# TPPP3 (Tubulin polymerization promoting protein family member 3) in Macaca fascicularis [A0A2K5USV3]

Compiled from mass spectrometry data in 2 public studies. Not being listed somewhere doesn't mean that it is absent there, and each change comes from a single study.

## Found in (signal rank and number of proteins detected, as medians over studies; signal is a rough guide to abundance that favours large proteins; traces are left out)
• spinal cord  no. 110 of 5200 (1 study)
• cerebral cortex  no. 540 of 5300 (1 study)

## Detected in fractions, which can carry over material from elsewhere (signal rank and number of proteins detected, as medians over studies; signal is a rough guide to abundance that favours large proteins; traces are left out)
• cerebral cortex, synaptosomes  no. 1400 of 7900 (1 study)